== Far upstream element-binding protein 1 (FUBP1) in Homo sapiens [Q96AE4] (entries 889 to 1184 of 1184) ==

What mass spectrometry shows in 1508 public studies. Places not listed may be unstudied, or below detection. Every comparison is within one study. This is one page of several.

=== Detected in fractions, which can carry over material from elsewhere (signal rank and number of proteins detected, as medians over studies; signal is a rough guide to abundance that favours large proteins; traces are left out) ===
KBM-7 cells, chromatin  rank 230 of 3200 (1 study)
Jurkat cells, nucleus  rank 180 of 1900 (1 study)
engineered vascular tissue, soluble extract  rank 390 of 8100 (1 study)
HNSCC cell lines, culture medium  rank 250 of 3000 (1 study)
Huh7 cells, culture medium  rank 180 of 1400 (1 study)
lung cancer cell lines, culture medium  rank 300 of 4100 (1 study)
MCF7 cells, extracellular vesicles  rank 250 of 2600 (1 study)
HEK293T cells, polyG inclusions  rank 110 of 520 (1 study)
1411H cells, culture medium  rank 160 of 990 (1 study)
RPE1 cells, DNA-protein cross-links  rank 250 of 2200 (1 study)
cancer-associated fibroblasts, culture medium  rank 340 of 4100 (1 study)
retina, lysis buffer extract  rank 360 of 4400 (1 study)
brain microvascular endothelial cells, extracellular vesicles  rank 290 of 2900 (1 study)
LoVo cells, culture medium  rank 250 of 2100 (1 study)
NCI-H358 tumoroids, extracellular matrix extract  rank 290 of 2500 (1 study)
iPSC-derived astrocytes, culture medium  rank 320 of 3100 (1 study)
MCF7 cells, nucleus  rank 180 of 980 (1 study)
MDS-L cells, nucleus  rank 290 of 2400 (1 study)
MIA PaCa-2 cells, soluble fraction  rank 270 of 2000 (1 study)
HCT116 cells, nucleus  rank 360 of 3500 (3 studies, 220 to 390)
JEG-3 cells, extracellular vesicles (Homo sapiens with Zika virus)  rank 250 of 1600 (1 study)
NCI-H2081 cells, culture medium  rank 240 of 1400 (1 study)
fibroblasts, mitochondria  rank 310 of 2300 (1 study)
MEG-01 cells, secretome  rank 310 of 2300 (1 study)
induced pluripotent stem cells, culture medium  rank 250 of 1600 (1 study)
pancreatic cancer cell lines, culture medium  rank 350 of 2900 (2 studies, 300 to 400)
H522 cells, culture medium  rank 230 of 1300 (1 study)
brain microvessels, microvessels  rank 260 of 1600 (1 study)
MDA-MB-468 cells, culture medium  rank 320 of 2400 (1 study)
SiHa cells, cytoplasm  rank 310 of 2200 (1 study)
HEK293T cells, FUS droplets  rank 340 of 2400 (1 study)
LoVo cells, extracellular vesicles  rank 310 of 2000 (1 study)
A549 cells, culture medium  rank 370 of 2900 (2 studies, 350 to 400)
neuroblastoma tumoroids, culture medium  rank 250 of 1200 (1 study)
HCC4018 cells, culture medium  rank 270 of 1500 (1 study)
foreskin fibroblasts, cytoplasm  rank 560 of 5900 (1 study)
HBEC34-KT cells, culture medium  rank 280 of 1400 (1 study)
BEAS-2B cells, nucleus  rank 460 of 3600 (1 study)
pancreatic cancer cell lines, nucleus  rank 430 of 2800 (1 study)
neutrophils, cytosol  rank 320 of 1500 (1 study)
glioblastoma cells, mitochondria-associated membranes  rank 710 of 7500 (1 study)
JEG-3 cells, extracellular vesicles  rank 330 of 1600 (1 study)
COLO 205 cells, culture medium  rank 390 of 2200 (1 study)
NCI-H358 cells in decellularized lung scaffold, extracellular matrix extract (Homo sapiens with Rattus norvegicus)  rank 450 of 3000 (1 study)
H1703 cells, culture medium  rank 280 of 1100 (1 study)
HaCaT cells, culture medium  rank 310 of 1300 (1 study)
retina, RIPA buffer extract  rank 590 of 4600 (1 study)
IMR-90 cells, soluble fraction  rank 740 of 7100 (1 study)
colorectal cancer organoids, culture medium  rank 550 of 3700 (1 study)
placenta, extracellular matrix  rank 310 of 1100 (1 study)
BxPC-3 cells, culture medium  rank 480 of 2600 (1 study)
HEK293F cells, sucrose cushion pellet  rank 420 of 2000 (1 study)
HT-29 cells, extracellular vesicles  rank 460 of 2300 (1 study)
Jurkat cells, extracellular vesicles  rank 660 of 4600 (1 study)
MIA PaCa-2 cells, culture medium  rank 500 of 2600 (1 study)
WI-26 fibroblasts, culture medium  rank 440 of 2000 (1 study)
Man-13 embryonic stem cells, culture medium  rank 470 of 2300 (1 study)
hippocampus, lysis buffer extract  rank 660 of 4300 (1 study)
LS1034 cells, culture medium  rank 760 of 5700 (1 study)
SUIT-2 cells, culture medium  rank 440 of 1900 (1 study)
HCT116 cells, cytoplasm  rank 560 of 3000 (2 studies, 510 to 610)
umbilical vein endothelial cells, mitochondria (Homo sapiens with Acinetobacter baumannii)  rank 520 of 2600 (1 study)
HT-29 cells, culture medium  rank 490 of 2200 (1 study)
REH cells, nucleus  rank 400 of 1400 (1 study)
HCT116 cells, culture medium  rank 520 of 2400 (1 study)
HUVEC, culture medium  rank 600 of 3100 (1 study)
hippocampus, RIPA buffer extract  rank 700 of 4200 (1 study)
iPSC-derived motor neurons, synaptosomes  rank 630 of 3300 (1 study)
myotubes, culture medium  rank 550 of 2500 (1 study)
3D bone model, culture medium  rank 530 of 2300 (1 study)
HEK293 cells, chromatin  rank 760 of 4500 (1 study)
SW480 cells, culture medium  rank 690 of 3700 (2 studies, 570 to 800)
16HBE14o- cells, microvesicles  rank 710 of 3800 (1 study)
HEK293F cells, cytosol  rank 630 of 2900 (1 study)
rhabdomyosarcoma cells, membranes  rank 800 of 4500 (1 study)
appendix, lysosome-enriched fraction  rank 560 of 2100 (1 study)
HEK293T cells, REEP5-positive ER membrane vesicles  rank 730 of 3700 (1 study)
Huh7 cells, cytoplasm  rank 930 of 5700 (1 study)
glioblastoma cells, culture medium  rank 600 of 2400 (1 study)
SW480 cells, extracellular vesicles  rank 560 of 2000 (1 study)
dental pulp stem cells, culture medium  rank 610 of 2300 (1 study)
Huh7 cells, nucleus  rank 830 of 4200 (1 study)
HEK293 cells, Sarkosyl-soluble fraction  rank 740 of 3300 (1 study)
HEK293F cells, cytoplasm  rank 1000 of 5700 (1 study)
KM12L4a cells, culture medium  rank 700 of 2700 (1 study)
pancreatic ductal adenocarcinoma cells, secretome  rank 740 of 3100 (1 study)
HEK293 cells, mitochondria  rank 1100 of 7000 (2 studies)
HAP1 cells, nucleus  rank 660 of 2400 (1 study)
U937 cells, culture medium  rank 620 of 2100 (1 study)
induced pluripotent stem cells, mitochondria-enriched membranes  rank 790 of 3300 (1 study)
umbilical vein endothelial cells, mitochondria  rank 740 of 2900 (1 study)
C-33 A cells, cytoplasm  rank 670 of 2300 (1 study)
bronchial epithelial cells, mucus  rank 890 of 4000 (1 study)
MOLM-14 cells, extracellular vesicles  rank 750 of 2800 (1 study)
nasal epithelial cells, mucus  rank 930 of 4000 (1 study)
fibroblasts, organelles  rank 1200 of 6700 (1 study)
NCCIT cells, membranes  rank 900 of 3400 (1 study)
foreskin fibroblasts, nucleus  rank 1100 of 4500 (1 study)
HEK293T cells, microsomes  rank 1300 of 6400 (1 study)
LNCaP cells, extracellular vesicles  rank 1000 of 3800 (1 study)
NGP cells, plasma membrane  rank 1200 of 5500 (1 study)
fibroblasts, organelles (Homo sapiens with Murine respirovirus)  rank 1400 of 6700 (1 study)
A549 cells, early endosomes (Homo sapiens with Influenza A virus)  rank 1500 of 7400 (1 study)
iPSC-derived cardiac fibroblast matrix, decellularized extracellular matrix  rank 1300 of 5700 (1 study)
cerebral cortex, microvessels  rank 1400 of 6100 (1 study)
PC-3 cells, membranes  rank 1200 of 4600 (1 study)
A549 cells, late endosomes (Homo sapiens with Influenza A virus)  rank 1600 of 7200 (1 study)
16HBE14o- cells, microvesicles (Homo sapiens with Mycobacteroides abscessus)  rank 1300 of 4500 (1 study)
engineered vascular tissue, ECM-enriched extract (guanidine)  rank 1700 of 7800 (1 study)
fibroblasts, cytosol  rank 1700 of 6100 (1 study)
angular gyrus, sarkosyl-insoluble fraction  rank 2100 of 7500 (1 study)

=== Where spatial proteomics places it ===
nucleus  U2OS cells, NCI-H1568 cells, NCI-H1975 cells, NCI-H2009 cells, NCI-H727 cells, Flp-In 293 cells, SGBS preadipocytes

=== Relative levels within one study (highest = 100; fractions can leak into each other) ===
MDA-MB-231 cells 100, HCC1599 cells 46, BT-549 cells 37, HCC1937 cells 37, down to MDA-MB-453 cells 26
liver sinusoidal endothelial cells 100, Kupffer cells 83, hepatic stellate cells 57, hepatocytes 25
embryoid bodies 100, induced pluripotent stem cells 84, foreskin fibroblasts 48
REH cells cell surface 100, TOM-1 cells cell surface 83, SUP-B15 cells cell surface 76, EBV B lymphoblastoid cells cell surface 48, down to SEM cells cell surface 26
SET-2 cells 100, NB4 cells 87, OCI-AML2 cells 82, KG-1a cells 81, down to HL-60 cells 38
RPMI-7951 cells 100, A375 cells 86, SH-4 cells 62, SK-MEL-3 cells 48, down to G-361 cells 43
SU.86.86 cells 100, KYSE-270 cells 99, COR-L24 cells 43, TT cells 33
embryonic stem cells 100, 2102Ep cells 58, foreskin fibroblasts 38
cerebral cortex 100, striatum 91, lateral ganglionic eminence 81, medial ganglionic eminence 77, down to spinal cord 25
fractions of trophectoderm stem cells: whole 100, nanovesicles 14
stromal vascular fraction 100, white adipose tissue 53, adipocytes 22
PH5CH hepatocytes 100, HLE cells 97, SNU-387 cells 85, SNU-182 cells 75, down to Hep3B cells 34
Jurkat cells 100, SK-MEL-147 cells 85, MCF7 cells 81, K562 cells 75, down to NCI-H1975 cells 33
HPAC cells 100, SW1990 cells 96, MIA PaCa-2 cells 83, PANC-1 cells 73, down to Panc 10.05 cells 50
PH5CH-LTm cells 100, PH5CM-LTb1 cells 93, PH5CH cells 74, HLE cells 72, down to Hep3B cells 26
NCI-H23 cells culture medium 100, NCI-H1437 cells culture medium 73, NCI-H1975 cells culture medium 38
PANC-1 cells 100, PANC-1 and stellate cell co-culture 88, pancreatic stellate cells 48
PANC-1 cells 100, PANC-1 and stellate cell co-culture 94, pancreatic stellate cells 47
OVSAHO cells 100, JHOC-5 cells 99, NIH:OVCAR-3 cells 87, CaOV3 cells 72, down to IGROV1 cells 46
gastric tumor tissue immune cells 100, gastric tumor tissue 62, gastric tumor stroma 44
fractions of neural stem cells: nucleus 100, whole 38, cytosol 20
MCF10A cells 100, BT-549 cells 92, MDA-MB-231 cells 45
fractions of MDA-MB-231 cells: small extracellular vesicles 100, large extracellular vesicles 51, blebbisomes 41, motile vesicles 23

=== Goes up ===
doxycycline-induced EWSR1-FLI1 knockdown vs untreated, in human A673 Ewing sarcoma cells with doxycycline-inducible EWSR1-FLI1 shRNA: 1.8x (n=3)
HIV-1 and SARS-CoV-2 co-infection vs mock, in primary human brain astrocytes cultured from healthy cortical tissue: 1.4x (n=3)
7 days storage vs immediate processing, citrate tube, in large extracellular vesicles isolated from blood plasma of healthy adults: quantified only in Citrate 7 d (n=3)
TNT10 nanotube surface vs untreated titanium scaffold, in human bone marrow mesenchymal stem cells (hBMSCs) cultured on porous Ti-6Al-4V scaffolds for 24 h: 2.3x (n=3)
day 43 vs day 0 of differentiation, in human cerebral organoids derived from stem cells: 1.5x (n=4)
day 70 vs day 0 of differentiation, in human cerebral organoids derived from stem cells: 1.3x (n=4)
Q-VD-OPh vs DMSO vehicle, in normal human epidermal keratinocytes cultured from neonatal foreskin: 2.1x (n=3)
invasive carcinoma vs FOXJ1-negative epithelium, in laser-microdissected epithelial cells from human fallopian tube lesions and high-grade serous carcinoma: 1.6x (n=6)
AAV5 triple transfection (72 h) vs mock transfection, in human FreeStyle 293-F (HEK293) suspension cells: 1.7x (n=3)
ATP5F1B knockout vs wild type, in human HEK293 cells: 1.7x (n=3)
HNF4A DNA-binding domain deletion vs wild type, at day 9, in hepatic progenitor cells (day 9 of differentiation) derived from human embryonic stem cells: 1.7x (n=4)
HNF4A DNA-binding domain deletion vs wild type, at day 16, in immature hepatocytes (day 16 of differentiation) derived from human embryonic stem cells: 1.5x (n=4)
day 7 vs day 0 of differentiation, in human imBMEP-A immortalized bone marrow erythroid progenitor cells: 1.9x (n=8)
day 12 vs day 0 of neuronal differentiation, in H9 human embryonic stem cells differentiating into induced neurons by NGN2 induction: 1.3x (n=2)
iPSC 201B7 vs parental dermal fibroblasts, in human induced pluripotent stem cells 201B7 vs human dermal fibroblasts HDF1388 in culture: quantified only in iPSC (n=3)
aneurysm tissue without thrombus vs control aorta, in infrarenal abdominal aorta tissue from human adults: 1.5x (n=5)
JC polyomavirus infection (day 14) vs mock infection, in small extracellular vesicles from the supernatant of human iPSC-derived astrocytes: 1.9x (n=4)
JC polyomavirus infection (day 21) vs mock infection, in small extracellular vesicles from the supernatant of human iPSC-derived astrocytes: 2.8x (n=4)
JC polyomavirus infection (day 28) vs mock infection, in small extracellular vesicles from the supernatant of human iPSC-derived astrocytes: 3.2x (n=4)
chronic BRAF-inhibitor resistant vs parental, both DMSO-treated, in human K029A melanoma cells: 1.4x (n=3)
polyomavirus BK nephropathy vs stable graft function control, in formalin-fixed paraffin-embedded kidney transplant biopsies from patients: quantified only in BK nephropathy (n=5, technical repeats)
hepatocellular carcinoma tumor vs adjacent non-tumor tissue, in liver tissue from patients with hepatocellular carcinoma: 1.6x (n=124)
lymphocyte-rich hepatocellular carcinoma vs adjacent normal tissue, in formalin-fixed paraffin-embedded liver tissue from patients with hepatocellular carcinoma: 2.6x (n=13)
severe alcohol-related hepatitis vs healthy liver, in RIPA-soluble protein fraction of human liver tissue: 1.9x (n=11)
alcohol-related cirrhosis vs healthy liver, in RIPA-soluble protein fraction of human liver tissue: 1.9x (n=11)
lung adenocarcinoma vs matched adjacent normal lung, in surgically resected lung tissue from lung adenocarcinoma patients: 1.9x (n=22)
CASP3 shRNA vs scrambled shRNA, 3 days after transduction, in human MDA-MB-231 breast cancer cells: 1.4x (n=2)
doxycycline-induced EWSR1-FLI1 knockdown vs untreated, in human MHH-ES-1 Ewing sarcoma cells with doxycycline-inducible EWSR1-FLI1 shRNA: 1.8x (n=3)
100 nM crenolanib vs DMSO control, in extracellular vesicles secreted by human MOLM-14 acute myeloid leukemia cells: 1.3x (n=3)
10 nM crenolanib plus 50 nM HPI-1 vs DMSO control, in extracellular vesicles secreted by human MOLM-14 acute myeloid leukemia cells: 1.3x (n=3)
pancreatoblastoma vs normal, in formalin-fixed paraffin-embedded pancreas tissue from people: 1.7x (n=9)
5 uM brequinar (7 days) vs DMSO, in human PaTu-8902 pancreatic cancer cells: 1.3x (n=3)
long-term zinc treatment vs untreated, in human PC-3 prostate cancer cells: 1.5x (n=3)
doxycycline-induced EWSR1-FLI1 knockdown vs untreated, in human POE Ewing sarcoma cells with doxycycline-inducible EWSR1-FLI1 shRNA: 1.6x (n=3)
doxycycline-induced EWSR1-FLI1 knockdown vs untreated, in human SK-ES-1 Ewing sarcoma cells with doxycycline-inducible EWSR1-FLI1 shRNA: 1.5x (n=3)
synovial sarcoma vs undifferentiated pleomorphic sarcoma, in formalin-fixed paraffin-embedded soft tissue sarcoma tumours from patients: 2.6x (n=8)
early-onset Alzheimer's disease vs age-matched cognitively unimpaired younger controls, in post-mortem middle temporal lobe grey matter from human donors: 1.8x (n=11)
TNF plus cycloheximide (24 h) vs before treatment, in culture supernatant of human THP-1 cells: 3.3x (n=4)
H2O2 (60 min) vs untreated, in chromatin fraction of human U2OS cells: 1.7x (n=4)
fibroid vs myometrium, in uterine fibroid tissue from women undergoing surgery vs uterine myometrium tissue from women undergoing surgery for uterine fibroids: 1.4x (n=39)

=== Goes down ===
6 Gy irradiation (48 h) vs untreated, in PBRM1 knockout cells, in human 1BR3-hTERT immortalized fibroblasts: 1.3x (n=2)
22Rv1 prostate cancer cells vs benign RWPE-1 cells, both in MEM, in human 22Rv1 prostate cancer cells vs human RWPE-1 benign prostate epithelial cells: 1.7x (n=3)
actinomycin D + nutlin-3a vs untreated, in human A549 lung carcinoma cells (lysate): 1.6x (n=3)
EBV infection (14 days) vs uninfected, in primary B cells isolated from human peripheral blood and cultured: 1.3x (n=3)
adipogenic differentiation (14 days) vs undifferentiated, in human bone marrow-derived mesenchymal stromal cells expanded in culture: 2.8x (n=5)
neurons vs neural progenitor cells, in cortical neurons differentiated from human induced pluripotent stem cells vs neural progenitor cells differentiated from human induced pluripotent stem cells: 1.7x (n=6)
cortical organoids (IDMA medium) vs undifferentiated iPSCs, in 10-week cortical organoids differentiated from human induced pluripotent stem cells vs human induced pluripotent stem cells (UCLiOO017-A-1 line): 1.7x (n=3)
cortical organoids (BrainPhys medium) vs undifferentiated iPSCs, in 10-week cortical organoids differentiated from human induced pluripotent stem cells vs human induced pluripotent stem cells (UCLiOO017-A-1 line): 5.3x (n=3)
conversion into adipocyte-like cells vs non-converted fibroblasts, in normal human dermal fibroblasts cultured in vitro: 2x (n=6)
90 days of differentiation vs undifferentiated stem cells, in human neocortex-derived neuroepithelial stem cell cultures: 1.6x (n=3)
120 days of differentiation vs undifferentiated stem cells, in human neocortex-derived neuroepithelial stem cell cultures: 1.5x (n=2)
MRPS31 knockout vs wild type, in human HEK293 cells: 1.6x (n=4)
NDUFB10 knockout vs wild type, in human HEK293T cells: 1.8x (n=3)
MG132 vs DMSO in complete medium, in human HEK293T cells: 1.5x (n=4)
MG132 vs DMSO in cysteine-free medium, in human HEK293T cells: 1.7x (n=4)
ionizing radiation-induced senescence vs proliferating cells, in human hTERT RPE-1 retinal pigment epithelial cells: 2x (n=4)
Inflachromene (5 days) vs untreated, in proliferative early-passage human IMR90 lung fibroblasts: 1.8x (n=3)
Ngn2-induced neurons (18 days) vs hiPSCs, in human hiPSC-derived Ngn2-induced neurons vs human hiPSCs: 1.9x (n=2)
ATG12 knockout vs wild type, in day-12 induced neurons derived from human H9 embryonic stem cells: 1.4x (n=3)
day 40 neurons vs undifferentiated iPSCs, in human iPSC-derived NGN2-induced glial-free excitatory neurons (igNeurons) differentiated from iPSCs: 3.6x (n=3)
day 14 of neuronal induction vs undifferentiated iPSCs, in human iPSC-derived cells carrying doxycycline-inducible NGN2, cultured feeder-free: 1.6x (n=3)
day 60 vs day 5 of maturation, wild type, in human iPSC-derived cardiomyocytes: 2.9x (n=3)
day 60 vs day 5 of maturation, cTnC D65A mutant, in human iPSC-derived cardiomyocytes: 3.2x (n=3)
day 17 of differentiation vs day 0, in human induced pluripotent stem cells differentiated into keratinocytes in culture: 1.9x (n=5)
day 21 of neuronal differentiation vs undifferentiated iPSCs, in human KOLF2.1J iPSCs differentiated into neurons in culture: 1.5x (n=5)
day 28 of neuronal differentiation vs undifferentiated iPSCs, in human KOLF2.1J iPSCs differentiated into neurons in culture: 1.7x (n=5)
day 5 vs day 3 of doxycycline-induced NGN3 differentiation, in human NGN3-inducible iPSC-derived neurons (NGN3m line) differentiated in culture: 1.8x (n=3)
day 13 of differentiation vs day 0 iPSCs, in human Ff-I01 iPSCs differentiated into hepatocyte-like cells in 2D culture: 1.9x (n=3)
day 17 of differentiation vs day 0 iPSCs, in human Ff-I01 iPSCs differentiated into hepatocyte-like cells in 2D culture: 4x (n=2)
day 21 of differentiation vs day 0 iPSCs, in human Ff-I01 iPSCs differentiated into hepatocyte-like cells in 2D culture: 4.6x (n=3)
MYLIP knockdown vs non-targeting control, in lysosomes isolated by Lyso-IP from human K562 CRISPRi cells (total lysosomal extract): 1.4x (n=3)
ATP6V1E1 knockdown vs non-targeting control, in lysosomes isolated by Lyso-IP from human K562 CRISPRi cells (total lysosomal extract): 2.3x (n=3)
imatinib-resistant ImR vs parental K562, both drug-free, in human K562 chronic myeloid leukemia cells and their imatinib-resistant derivative ImR: 1.4x (n=4)
LNCaP prostate cancer cells vs benign RWPE-1 cells, both in MEM, in human LNCaP prostate cancer cells vs human RWPE-1 benign prostate epithelial cells: 1.6x (n=3)
fibrotic uninvolved airways vs non-fibrotic control airways, in airway cells laser-microdissected from human lung tissue sections: 1.6x (n=6)
fibrotic honeycomb airways vs non-fibrotic control airways, in airway cells laser-microdissected from human lung tissue sections: 1.9x (n=6)
co-culture with neural progenitor cells vs spheroids alone, in human MCF-7 breast cancer cells FACS-sorted from 3D spheroids: 1.7x (n=4)
cisplatin-resistant vs cisplatin-sensitive, in human MDA-MB-231 triple-negative breast cancer cells: 1.6x (n=3)
cisplatin-resistant vs cisplatin-sensitive, in human MDA-MB-231 triple-negative breast cancer cells: 1.5x (n=3)
palbociclib (7 days) vs DMSO, in serum-containing medium, in human MDA-MB-231 breast cancer cells: 2.9x (n=2)
palbociclib (7 days) vs DMSO, serum-free medium for the last 24 h, in human MDA-MB-231 breast cancer cells: 2.2x (n=3)
palbociclib (7 days) vs DMSO, in serum-free culture medium of human MDA-MB-231 breast cancer cells: 1.4x (n=3)
MDA-MB-231 triple-negative breast cancer cells vs non-tumorigenic MCF-10A cells, in human MDA-MB-231 breast cancer cells vs human MCF-10A breast epithelial cells: 2.2x (n=9)
CPYPP (10 µM, 24 h) vs untreated, in human MDA-MB-435 cells: 1.5x (n=2)
day 59 duct-like organoids vs day 13 pancreatic progenitors, in pancreatic cells differentiated in vitro from human embryonic stem cell line HUES8: 1.6x (n=3)
PC3 prostate cancer cells vs benign RWPE-1 cells, both in MEM, in human PC3 prostate cancer cells vs human RWPE-1 benign prostate epithelial cells: 3.5x (n=3)
day 8 vs day 0 of neuronal induction, 2D culture, in human ReNcell neural stem cells differentiated into neurons: 1.6x (n=2)
day 18 vs day 0 of neuronal induction, 2D culture, in human ReNcell neural stem cells differentiated into neurons: 1.9x (n=2)
day 8 vs day 0 of neuronal induction, 3D culture, in human ReNcell neural stem cells differentiated into neurons: 1.6x (n=2)
day 18 vs day 0 of neuronal induction, 3D culture, in human ReNcell neural stem cells differentiated into neurons: 2.4x (n=2)
palbociclib alone (enlarged) vs palbociclib plus Torin1 for 6 days, in human RPE1 cells arrested in G1 with palbociclib: 1.3x (n=3)
6 h recovery vs no recovery after 1.75 mM formaldehyde, CSB knockout, in DNA-cross-linked proteins purified (PxP) from human RPE1 cells: 3.1x (n=3)
FLCN knockout vs FLCN wild-type, in human RPTEC/TERT1 renal proximal tubular epithelial cells: 1.8x (n=3)
retinoic acid (7 days) vs vehicle, in human SH-SY5Y neuroblastoma cells: 1.6x (n=3)
retinoic acid in 10% FBS for 6 days vs undifferentiated, in human SH-SY5Y neuroblastoma cells: 1.8x (n=3)
retinoic acid then retinoic acid plus TPA in 10% FBS for 6 days vs undifferentiated, in human SH-SY5Y neuroblastoma cells: 1.6x (n=3)
2 days after wounding vs 1 day after wounding, in full-thickness skin biopsies from leg wounds of healthy older adults: 1.3x (n=14)
PMA-differentiated M0 macrophages vs undifferentiated THP-1 monocytes, in PMA-differentiated human THP-1 macrophages vs human THP-1 cells: 1.8x (n=3)
CPSF6 knockdown vs non-silencing control, both at 37 °C, in human U-2 OS osteosarcoma cells: 1.6x (n=4)
CPSF6 knockdown vs non-silencing control, both at 39 °C, in human U-2 OS osteosarcoma cells: 1.7x (n=4)
aging vs control, in human WI-38 fibroblast cells: 2.3x

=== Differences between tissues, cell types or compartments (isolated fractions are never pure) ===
embryonal carcinoma cells vs foreskin fibroblasts, in Homo sapiens: 1.7x higher (n=3)
primary adipocytes vs stromal vascular fraction, in Homo sapiens: 4.5x lower (n=7)
anion exchange late peak vs protein extract, in guanidine-HCl extracts of thoracic aortic aneurysm tissue from patients: quantified only in Protein extract (n=4)
heparin cation exchange peak vs protein extract, in guanidine-HCl extracts of thoracic aortic aneurysm tissue from patients: 22x lower (n=4)
isolated cerebral vessels vs bulk cortical tissue, in cortical brain tissue of healthy adult humans: 1.9x lower (n=4)
supermeres vs extracellular vesicle pellet, 2D culture, in conditioned medium of human DiFi colorectal cancer cells: quantified only in Supermere 2D (n=3)
embryonic stem cells vs foreskin fibroblasts, in Homo sapiens: 2.7x higher (n=3)
fibroblastic foci vs IPF alveoli, in laser-capture microdissected formalin-fixed lung tissue from humans: 2x lower (n=12)
fibroblasts vs iPSCs, in Homo sapiens: 1.5x lower (n=3)
foreskin fibroblasts vs H9 embryonic stem cells, in Homo sapiens: 1.4x lower (n=3)
foreskin fibroblasts vs HS980 embryonic stem cells, in Homo sapiens: 1.5x lower (n=3)
nuclear vs cytoplasmic fraction, mock-infected, in Homo sapiens foreskin fibroblasts: 1.7x lower (n=3)
plasma membrane vs crude membrane in hCMEC/D3 cells, in Homo sapiens hCMEC/D3 cells: 1.7x lower (n=3)
nuclear fraction vs cytoplasmic fraction, in Homo sapiens HEK293F cells: 11x higher (n=4)
hepatic stellate cells vs hepatocytes, in Homo sapiens: 2.3x higher (n=3)
HepG2 cells vs PH5CH hepatocytes, in Homo sapiens: 2.3x lower (n=3)
HUVECs vs iPSCs, in Homo sapiens: 2x lower (n=3)
neurites vs somata, wild-type ZNF804A, in Homo sapiens iPSC-derived cortical neurons: 1.9x lower (n=5)
30,000 g pellet vs 10,000 g pellet, in extracellular vesicles from conditioned medium of human Jurkat cells: 1.8x lower (n=3)
100,000 g pellet vs 10,000 g pellet, in extracellular vesicles from conditioned medium of human Jurkat cells: 2.9x lower (n=3)
CD44-negative GLAST-negative oligodendrocyte-like cells vs CD44-positive GLAST-positive astrocyte-like cells, in sorted cells of the IDH1-mutant astrocytoma-derived line LGG275 after growth factor withdrawal: 2.3x higher (n=3)
liver sinusoidal endothelial cells vs hepatocytes, in Homo sapiens: 3.9x higher (n=3)
MCF-7 vs HEK293 cells, in Homo sapiens: 2.2x higher (n=3)
MoVes vs small EVs, in extracellular vesicles from human MDA-MB-231 breast cancer cells: 4.1x lower (n=3)
nucleus vs whole cell input, in human neural stem cells: 2.5x higher (n=4)
nucleus vs cytosol, in human neural stem cells: 4.9x higher (n=4)
stroma vs tumor epithelium, in Homo sapiens: 2x lower (n=15)
PC3 vs 22RV1 cells, both vehicle controls in full medium, in Homo sapiens: 4.7x lower (n=2)
tumor cell compartment vs stroma compartment, primary tumor, in Homo sapiens: 6.9x higher (n=12)
spinal cord vs cerebral cortex, in formalin-fixed paraffin-embedded mid-gestation human fetal brain tissue (14-16 gestational weeks): 3.7x lower (n=6)
small extracellular vesicles vs cell lysate, in human SW480 colorectal cancer cells: quantified only in SW480 lysate (n=3)
small membrane-bound remnants vs cell lysate, in human SW480 colorectal cancer cells: 37x lower (n=3)
small membrane-bound remnants vs cell lysate, in human SW620 colorectal cancer cells: 21x lower (n=3)
extruded nanovesicles vs whole cell lysate, in Homo sapiens trophectoderm stem cells: 8.6x lower (n=5)
whole adipose tissue vs stromal vascular fraction, in Homo sapiens: 1.8x lower (n=7)

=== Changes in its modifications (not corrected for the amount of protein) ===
K64 acetylation (Q96AE4): MS-275 (3 µM, 24 h) vs untreated, in human HAP1 cells: 1.4x lower (n=3)
K76 acetylation (Q96AE4): MS-275 (3 µM, 24 h) vs untreated, in human HAP1 cells: 1.4x lower (n=3)
S140 phosphorylation (Q96AE4): Salmonella infection (30 min) vs uninfected, in human HCT116 cells: 2.3x higher (n=3)
S140 phosphorylation (Q96AE4): Salmonella infection (2 h) vs uninfected, in human HCT116 cells: 4.7x higher (n=3)
S140 phosphorylation (Q96AE4): Salmonella infection for 2 h vs 30 min, in human HCT116 cells: 1.9x higher (n=3)
S140 phosphorylation (Q96AE4): USP7 inhibitor (2 h) vs untreated, in human retinal pigment epithelial cells: 1.5x higher (n=3)
S140 phosphorylation (Q96AE4): USP7 inhibitor (4 h) vs untreated, in human retinal pigment epithelial cells: 1.5x higher (n=2)
S52 phosphorylation (Q96AE4): vvDD-IL2 vaccinia virus infection vs mock, in human PANC-1 pancreatic carcinoma cells: 1.8x higher (n=4)
S630 phosphorylation (Q96AE4): vvDD-IL2 vaccinia virus infection vs mock, in human PANC-1 pancreatic carcinoma cells: 1.3x lower (n=4)
S99 phosphorylation (Q96AE4): 30 min anti-IgM stimulation vs unstimulated, both with DMSO solvent, in human BL-2 Burkitt lymphoma cells: 1.6x higher (n=2)
S99 phosphorylation (Q96AE4): prostaglandin E2 vs untreated, in human primary CD8+ T cells: 3.8x higher (n=5)
S99 phosphorylation (Q96AE4): 10% serum (10 min) vs untreated, in human HaCaT cells: 2.4x higher (n=4)
S99 phosphorylation (Q96AE4): glucagon vs vehicle, in human hepatocellular carcinoma cells, phosphopeptide-enriched: quantified only in glucagon (n=4)
S99 phosphorylation (Q96AE4): cisplatin for 24 h vs untreated, V5 control cells, in human OVCAR5 ovarian cancer cells: quantified only in V5 untreated (n=4)
S99 phosphorylation (Q96AE4): cisplatin for 24 h vs untreated, V5-CT45 cells, in human OVCAR5 ovarian cancer cells: quantified only in CT45 untreated (n=4)
S99 phosphorylation (Q96AE4): vvDD-IL2 vaccinia virus infection vs mock, in human PANC-1 pancreatic carcinoma cells: 1.9x higher (n=4)
S99 phosphorylation (Q96AE4): okadaic acid vs untreated, in human retinal pigment epithelial cells: 1.5x higher (n=3)
T153 phosphorylation (Q96AE4): 10% serum (10 min) vs untreated, in human cardiac myocytes (HCM) in culture: 1.8x lower (n=4)
T153 phosphorylation (Q96AE4): MRTX1257 (24 h) vs DMSO, in human NCI-H358 lung cancer cells: 1.4x higher (n=4)
T153 phosphorylation (Q96AE4): LB-100 (4 µM, 12 h) vs untreated, in human SW-480 colorectal adenocarcinoma cells: 1.6x higher (n=4)
T326 phosphorylation (Q96AE4): 10% serum (10 min) vs untreated, in human BT-474 cells: 30x higher (n=4)
T629 phosphorylation (Q96AE4): 1 µM ALGERNON (72 h) vs untreated, in human U251 glioblastoma cells: 34x lower (n=4)
Y4 phosphorylation (Q96AE4): 30 min anti-IgM stimulation vs unstimulated, both with DMSO solvent, in human BL-2 Burkitt lymphoma cells: 1.6x higher (n=2)
Y58 phosphorylation (Q96AE4): 30 min anti-IgM stimulation vs unstimulated, both with DMSO solvent, in human BL-2 Burkitt lymphoma cells: 2x higher (n=2)
Y590 phosphotyrosine (Q96AE4): BTK L528W vs wild-type BTK, both DMSO-treated, in human TMD8 lymphoma cells expressing BTK: 1.4x lower (n=2)